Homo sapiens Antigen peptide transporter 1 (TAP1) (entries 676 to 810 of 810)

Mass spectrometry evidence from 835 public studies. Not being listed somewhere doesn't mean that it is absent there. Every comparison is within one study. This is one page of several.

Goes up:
immortalized human KM155C25 skeletal muscle satellite cells; differentiation day 3 (72 h) vs proliferating myoblasts (day -1): 1.5× (n=3)
immortalized human KM155C25 skeletal muscle satellite cells; differentiation day 4 (96 h) vs proliferating myoblasts (day -1): 1.6× (n=3)
liver tissue from patients with hepatocellular carcinoma; hepatocellular carcinoma tumor vs adjacent non-tumor tissue: 1.6× (n=124)
immune cell-depleted cell pellets (tumor, hepatocyte and stromal cells) from liver tissue of patients with hepatocellular carcinoma; hepatocellular carcinoma tumor vs adjacent non-tumorous liver: 2.9× (n=29)
liver tissue of adults; autoimmune hepatitis vs metabolic dysfunction-associated steatotic liver disease: 1.8× (n=15)
cultured human liver endothelial cells; interferon gamma vs untreated: 7× (n=3)
membrane proteins from human lung adenocarcinoma cell lines; CL1-5 cell line vs CL1-0 cell line: 1.9× (n=3)
cultured human lung endothelial cells; interferon gamma vs untreated: 8.2× (n=3)
laser-microdissected cells from FFPE lymph node tissue of a patient with composite lymphoma; classical Hodgkin lymphoma cells vs small lymphocytic lymphoma cells: 2.1× (n=4, technical repeats)
monocyte-derived myeloid cells from healthy human blood donors vs monocytes from healthy human blood donors; M1 macrophages vs monocytes: 8.6× (n=3)
human MCF7 breast cancer cells; CDS2 knockout vs control sgRNA: 1.8× (n=4)
human MCF7 breast cancer cells; STARD7 shRNA knockdown vs control shRNA: 1.6× (n=3)
human MCF7 breast cancer cells; tamoxifen-resistant (TAMR) vs parental, both serum-starved and unstimulated: 1.8× (n=3)
human MCF7 breast cancer cells; tamoxifen-resistant (TAMR) cells with 4-hydroxytamoxifen vs parental cells in normal medium: 1.9× (n=3)
human MD55A3 melanoma cells; IFNγ (250 U/ml, 48 h) vs untreated: 9.6× (n=2)
human MDA-MB-231 triple-negative breast cancer cells; cisplatin-resistant vs cisplatin-sensitive: 2.7× (n=3)
human MDA-MB-231 triple-negative breast cancer cells; cisplatin-resistant vs cisplatin-sensitive: 1.8× (n=3)
human MDA-MB-231 breast cancer cells; palbociclib (7 days) vs DMSO, in serum-containing medium: 2.3× (n=2)
human MDA-MB-231 breast cancer cells; palbociclib (7 days) vs DMSO, serum-free medium for the last 24 h: 2× (n=3)
human MDA-MB-231 triple-negative breast cancer cells; radioresistant vs parental (radiosensitive): 3× (n=3)
human MIA PaCa-2 pancreatic cancer cells; JPH203 vs untreated: 1.4× (n=3)
in vitro polarized macrophages derived from blood monocytes of healthy donors; M1 polarization (LPS + IFN-gamma) vs M2 polarization (IL-4 + IL-13): 5.2× (n=3)
primary human nasal epithelial cells differentiated at air-liquid interface; SARS-CoV-2 infection (72 h) vs mock infection: 1.4× (n=6)
human NCI-H1944 lung adenocarcinoma cells; IFN-γ (24 h) vs no IFN-γ, both with negative control siRNA: 3.9× (n=3)
human NCI-H1944 lung adenocarcinoma cells; IFN-γ (48 h) vs no IFN-γ, both with negative control siRNA: 4.3× (n=3)
human NCI-H1944 lung adenocarcinoma cells; IFN-γ (24 h) vs no IFN-γ, both with PTP4A1 siRNA: 3.1× (n=3)
human NCI-H1944 lung adenocarcinoma cells; IFN-γ (48 h) vs no IFN-γ, both with PTP4A1 siRNA: 3.3× (n=3)
human PANC-1 pancreatic cancer cells; RMC-7977 (168 h) vs DMSO: 1.5× (n=3)
formalin-fixed paraffin-embedded pancreas tissue from people; pancreatic ductal adenocarcinoma vs normal: quantified only in ductal adenocarcinoma (n=9)
human pancreatic ductal adenocarcinoma cells; sotorasib (5 days) vs DMSO: 1.7× (n=3)
human PaTu-8902 pancreatic cancer cells; 5 uM brequinar (24 h) vs DMSO: 1.3× (n=3)
human PaTu-8902 pancreatic cancer cells; 500 nM brequinar (7 days) vs DMSO: 3.8× (n=3)
human PaTu-8902 pancreatic cancer cells; 5 uM brequinar (7 days) vs DMSO: 4.1× (n=3)
human PaTu-8988T pancreatic cancer cells; 5 uM brequinar (24 h) vs DMSO: 1.4× (n=3)
human PC-3 prostate cancer cells; long-term zinc treatment vs untreated: 1.8× (n=3)
human PC3 prostate cancer cells vs human RWPE-1 benign prostate epithelial cells; PC3 prostate cancer cells vs benign RWPE-1 cells, both in MEM: 2× (n=3)
human ReNcell neural stem cells differentiated into neurons; day 8 vs day 0 of neuronal induction, 2D culture: 1.6× (n=2)
human ReNcell neural stem cells differentiated into neurons; day 18 vs day 0 of neuronal induction, 2D culture: 2.2× (n=2)
human ReNcell neural stem cells differentiated into neurons; day 8 vs day 0 of neuronal induction, 3D culture: 1.7× (n=2)
human ReNcell neural stem cells differentiated into neurons; day 18 vs day 0 of neuronal induction, 3D culture: 1.8× (n=2)
human RPE1 cells arrested in G1 with palbociclib; enlarged cells vs contact-inhibited cells, both in palbociclib for 6 days: 1.3× (n=3)
human SH-SY5Y neuroblastoma cells; differentiation for 10 days vs undifferentiated, wild type: 3.8× (n=3)
human SKOV3-IP1 ovarian cancer cells; 500 nM decitabine vs untreated: 2.8× (n=3)
human SNU-C5 colorectal cancer cells; IFNγ priming vs no priming, both infected with EPEC-0 for 2 h: 5.9× (n=2)
human SNU-C5 colorectal cancer cells; IFNγ priming vs no priming, both infected with EPEC-1 for 2 h: 5.5× (n=2)
human SW1222 colorectal cancer cells; acidic pH 6.4 vs pH 7.4, both in hypoxia: 1.8× (n=3)
laser-microdissected grey matter of temporal cortex from human post-mortem brain; semantic dementia vs non-demented controls: 1.5× (n=22)
human THP-1 monocytic cells; LPS (100 ng/ml, 24 h) vs untreated: 1.9× (n=3)
human THP-1 cells; Semliki Forest virus infection vs mock: 4.4× (n=4)
human THP-1 monocytic cells; interferon alpha (10 ng/mL, 16 h) vs untreated: 1.9× (n=3)
human THP-1 monocytic cells; 40 nM bis-HTE-dd-cGAMP for 18 h vs untreated: 4.2× (n=4)
PMA-differentiated human THP-1 macrophages; heat-inactivated MVA (12 h) vs mock-infected (12 h): 1.9× (n=2)
serum-free conditioned medium from PMA-differentiated human THP-1 macrophages; M1 polarisation (IFN-γ and LPS) vs unpolarised M0: quantified only in M1 (n=3)
PMA-differentiated human THP-1 macrophages; LPS + IFNγ (48 h) vs PBS control: 14× (n=4)
PMA-differentiated human THP-1 macrophages vs human THP-1 cells; PMA-differentiated M0 macrophages vs undifferentiated THP-1 monocytes: 2× (n=3)
PMA-differentiated human THP-1 macrophages; M1-like polarization (IFN-gamma + LPS) vs M0 macrophages: 3.8× (n=3)
human TOV-112D ovarian cancer cells treated with transfection reagent; tRNALeu(TAA) transfection vs no tRNA, both with 100 nM camptothecin: 3.9× (n=3)
trophoblast organoids derived from human trophoblast stem cells; BAP1 overexpression vs control: 2.4× (n=3)
human U251 glioblastoma cells under continuous temozolomide treatment; temozolomide for 6 days vs untreated: 1.6× (n=5)
human U-2 OS osteosarcoma cells; IFN-γ (24 h) vs untreated control at 24 h: 15× (n=3)
human WI-38 fibroblast cells; aging vs control: 2×

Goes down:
human 22Rv1 prostate cancer cells vs human RWPE-1 benign prostate epithelial cells; 22Rv1 prostate cancer cells vs benign RWPE-1 cells, both in MEM: 2.8× (n=3)
primary human brain astrocytes cultured from healthy cortical tissue; HIV-1 and SARS-CoV-2 co-infection vs mock: 1.5× (n=3)
primary B cells isolated from human peripheral blood and cultured; EBV infection (2 days) vs uninfected: 1.3× (n=3)
human BT-549 breast cancer cells vs human MCF-10A breast epithelial cells; BT-549 triple-negative breast cancer cells vs non-tumorigenic MCF-10A cells: 1.6× (n=9)
human C3A hepatocellular carcinoma cells; 3D culture vs 2D culture: 1.7× (n=3)
10-week cortical organoids differentiated from human induced pluripotent stem cells vs human induced pluripotent stem cells (UCLiOO017-A-1 line); cortical organoids (IDMA medium) vs undifferentiated iPSCs: 1.9× (n=3)
cultured human cells (FamC set); Torin vs DMSO: 1.4× (n=4)
cultured human cells (FamB set); Torin vs DMSO: 1.4× (n=4)
embryoid bodies differentiated from human hi12 iPSCs vs human hi12 induced pluripotent stem cells; embryoid bodies vs iPSCs: 3.2× (n=3)
human HEK293T cells; NDUFS2 knockout vs wild type: 1.7× (n=3)
human Hep3B hepatoma cells with endogenous PNPLA3 (HiBiT-tagged); PNPLA3-I148M vs wild-type PNPLA3, both treated with oleic acid for 16 h: 1.4× (n=8)
human HT-1080 cells; NCGC-6782 (1 µM, 24 h) vs DMSO: 1.5× (n=4)
human HT-29 colorectal adenocarcinoma cells; 25 µM mitragynine (24 h) vs DMSO vehicle: 1.8× (n=5)
H9 human embryonic stem cells differentiating into induced neurons by NGN2 induction; day 2 vs day 0 of neuronal differentiation: 1.4× (n=2)
H9 human embryonic stem cells differentiating into induced neurons by NGN2 induction; day 4 vs day 0 of neuronal differentiation: 2.7× (n=2)
H9 human embryonic stem cells differentiating into induced neurons by NGN2 induction; day 6 vs day 0 of neuronal differentiation: 4.7× (n=2)
H9 human embryonic stem cells differentiating into induced neurons by NGN2 induction; day 8 vs day 0 of neuronal differentiation: 5.7× (n=2); this study has 2 more such comparisons
human induced pluripotent stem cells 201B7 vs human dermal fibroblasts HDF1388 in culture; iPSC 201B7 vs parental dermal fibroblasts: 5.8× (n=3)
human JeKo-1 mantle cell lymphoma cells with CRISPR activation; RNF19B activation vs non-targeting control, both after CTL019 CAR-T cells: 3.2× (n=3)
human K029A melanoma cells; chronic BRAF-inhibitor resistant vs parental, both DMSO-treated: 2.2× (n=3)
left ventricular myocardium of human hearts; HFrEF with right ventricular dysfunction vs non-failing donor hearts: 2.2× (n=10)
formalin-fixed paraffin-embedded liver tissue from patients with hepatocellular carcinoma; lymphocyte-rich hepatocellular carcinoma vs adjacent normal tissue: 1.8× (n=13)
human LNCaP prostate cancer cells vs human RWPE-1 benign prostate epithelial cells; LNCaP prostate cancer cells vs benign RWPE-1 cells, both in MEM: 2.5× (n=3)
human macrophages cultured on type I collagen; M2a vs M1 polarization, both in 2D culture: 5.7× (n=2)
human MCF7 breast cancer cells; long-term estrogen-deprived (LTED) vs parental, both serum-starved and unstimulated: quantified only in parental 0 min (n=3)
human MCF7 breast cancer cells; long-term estrogen-deprived (LTED) cells in their own estrogen-free medium vs parental cells in normal medium: quantified only in parental (n=3)
human MCF7 breast cancer cells; long-term estrogen deprivation vs parental regular medium: 11× (n=3)
human MDA-MB-435 cells; CPYPP (10 µM, 24 h) vs untreated: 2× (n=2)
primary human monocyte-derived macrophages differentiated in vitro from blood CD14+ monocytes; M2a (M-CSF, then IL-4 and IL-13) vs M1 (GM-CSF, then LPS and IFN-γ): 10× (n=4)
primary human monocyte-derived macrophages differentiated in vitro from blood CD14+ monocytes; M2c (M-CSF, then IL-10) vs M1 (GM-CSF, then LPS and IFN-γ): 11× (n=4)
tissue-engineered human veins; reconditioning with whole blood vs decellularized: 1.6× (n=15)

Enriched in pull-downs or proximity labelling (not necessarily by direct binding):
Strep-Tactin pull-downs from human HEK293 Jump-In cells expressing Strep-HA tagged bait; SLC6A8 wild-type pull-down vs GFP alone: quantified only in SLC6A8 WT (n=2)
streptavidin pull-downs of biotinylated proteins from human HEK293T cells transiently expressing APEX2 fusion proteins; GPER1-APEX2 proximity labelling vs APEX2-NES control: 2.7× (n=3)
streptavidin pull-downs from ER membrane fractions of human HEK293T cells treated with oleic acid; TurboID-TMEM120A vs TurboID-NES: 6× (n=3)
streptavidin pull-downs of biotinylated proteins from human HEK293 T-REx cells expressing miniTurboID-V5; PRICKLE2 miniTurboID vs miniTurboID alone: 3.1× (n=5)
streptavidin pull-downs of biotinylated proteins from human HEK293 T-REx cells expressing miniTurboID-V5; PRICKLE3 miniTurboID vs miniTurboID alone: 3.5× (n=5)
GFP-Trap pull-downs from lentivirally transduced human HUVECs; mEGFP-SEC22B pull-down vs mEGFP alone pull-down: quantified only in SEC22B-GFP (n=3)
avidin pull-downs of clicked proteomes from human MDA-MB-468 breast cancer cells; STA-181 probe vs DMSO: quantified only in probe (n=4)
streptavidin pull-downs from human cells with doxycycline-induced NRAS Q61R expression after 14 days of senescence induction; 673A-Ald probe pull-down vs DMSO no-probe control: 3.4× (n=4)
streptavidin pull-downs from human cells with doxycycline-induced NRAS Q61R expression after 14 days of senescence induction; 673A-MA probe pull-down vs DMSO no-probe control: 15× (n=4)
probe-labelled, click-enriched proteins from human PANC-1 cells overexpressing ZDHHC15; ZDHHC15(Y184G) vs wild-type ZDHHC15, both labelled with 20-cPr probe: 17× (n=4)
probe-labelled, click-enriched proteins from human PANC-1 cells overexpressing ZDHHC20; ZDHHC20(Y181G) vs wild-type ZDHHC20, both labelled with 18-Bz probe: 14× (n=4)
streptavidin pull-downs from patient-derived glioblastoma culture U3047MG; endocytosed biotinylated capture vs control capture, hypoxia: quantified only in Endocytosed hypoxia (n=3)
KMT2A-rearranged B-cell precursor acute lymphoblastic leukemia patient-derived xenograft cells isolated from spleens of NSG mice; surface biotinylation pull-down vs non-biotinylated control: 2.1× (n=11)
streptavidin pull-downs from human RAMOS cells labelled in cells with an alkyne probe; probe 12 pull-down vs DMSO: 14× (n=3)
streptavidin-enriched proteins from human SJSA-1 cells photo-crosslinked with clickable probes; probe 2 vs Navtemadlin alone without probe: quantified only in Probe 2 (n=4)
biotin-azide Neutravidin pull-downs of photo-crosslinked probe-labelled proteins from human SJSA-1 cells; OB-b3 probe (1 µM) vs null probe (20 µM): quantified only in OB-b3 probe (n=4)
biotin-azide Neutravidin pull-downs of photo-crosslinked probe-labelled proteins from human SJSA-1 cells; OP-1 probe (10 µM) vs null probe (20 µM): quantified only in OP-1 probe (n=4)
biotin-azide Neutravidin pull-downs of photo-crosslinked probe-labelled proteins from human SJSA-1 cells; PP-2 probe (5 µM) vs null probe (20 µM): quantified only in PP-2 probe (n=4)
streptavidin-type (NeutrAvidin) enrichment of probe-labelled proteins from human SJSA-1 cells; OB-b3 probe vs parent compound OB-b alone: quantified only in probe (n=4)
biotin-neutravidin enrichments of photo-crosslinked, clicked proteins from human SJSA-1 osteosarcoma cells; probe PP-2 vs parent compound without probe: quantified only in probe (n=4)
nucleic acid affinity pull-downs from lysates of human THP-1 cells; 2'5'OA vs ATP: quantified only in 2'5'OA (n=4)
anti-GFP nanobody pull-downs from nuclear extracts of human U2OS cells; YFP-PML pull-down vs wild-type control pull-down, both treated with 1 uM arsenic for 2 h: quantified only in YFP-PML arsenic (n=4)
surface-biotinylated proteins from human U-87 MG glioblastoma cells; biotin-labelled surface pull-down vs no-biotin control: quantified only in U87 biotin (n=3)
anti-Cav-1 pull-downs from human XG-21 myeloma cells vs anti-IgG isotype control pull-downs from human XG-21 myeloma cells; Cav-1 pull-down vs IgG isotype control pull-down: quantified only in Cav-1 IP (n=5)

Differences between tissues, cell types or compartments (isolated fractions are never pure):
Homo sapiens; primary adipocytes vs stromal vascular fraction: 4.7× lower (n=7)
archival FFPE triple-negative breast cancer tissue, laser-microdissected cellular neighborhoods; immune-enriched vs tumor-enriched cellular neighborhood: 1.5× higher (n=4)
Homo sapiens CD4+ T cells; membrane/organelle fraction vs cytosol, resting cells: 7.7× higher (n=3)
Homo sapiens; CD8+ T cells vs B cells: 2× higher (n=4)
cortical brain tissue of healthy adult humans; isolated cerebral vessels vs bulk cortical tissue: 23× higher (n=4)
laser-capture microdissected formalin-fixed lung tissue from humans; fibroblastic foci vs IPF alveoli: 3.7× lower (n=12)
Homo sapiens; fibroblasts vs iPSCs: 4.5× higher (n=3)
Homo sapiens; hepatic stellate cells vs hepatocytes: 10× higher (n=3)
Homo sapiens; HUVECs vs iPSCs: 6.9× higher (n=3)
sorted cells of the IDH1-mutant astrocytoma-derived line LGG275 after growth factor withdrawal; CD44-negative GLAST-negative oligodendrocyte-like cells vs CD44-positive GLAST-positive astrocyte-like cells: 1.6× lower (n=3)
Homo sapiens; liver sinusoidal endothelial cells vs hepatocytes: 5.1× higher (n=3)
extracellular vesicles from human MDA-MB-231 breast cancer cells; MoVes vs small EVs: 41× higher (n=3)
Homo sapiens; monocytes vs CD8+ T cells: 3.4× lower (n=4)
Homo sapiens; RKO cells vs iPSCs: 3.3× higher (n=3)
Homo sapiens cell surface; RS4;11 B-ALL cells vs EBV B lymphoblastoid cells: 4.9× lower (n=3)
Homo sapiens; SCC-25 cells vs HSC-6 cells: 19× higher (n=3)
Homo sapiens trophectoderm stem cells; extruded nanovesicles vs whole cell lysate: 2.5× higher (n=5)
Homo sapiens; whole adipose tissue vs stromal vascular fraction: 1.7× lower (n=7)

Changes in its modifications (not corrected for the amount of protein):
K732 acetylation (Q03518): human HAP1 cells; HDAC3 knockout with catalytically inactive HDAC3 vs wild type: 1.4× lower (n=3)